== Oryza sativa OJ1077_E05.15-1 Fiber protein Fb15 [A0A8J8YAB3] ==

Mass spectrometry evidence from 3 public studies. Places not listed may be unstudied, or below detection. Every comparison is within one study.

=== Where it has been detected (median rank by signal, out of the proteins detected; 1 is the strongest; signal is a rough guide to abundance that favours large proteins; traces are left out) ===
seedling; no. 630 of 4200 (1 study)
seed; no. 1600 of 6000 (1 study)
leaf; no. 2800 of 7700 (2 studies, 290 to 5200)

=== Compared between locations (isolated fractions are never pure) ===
seed vs leaf, in Oryza sativa: 5.1× higher (n=3)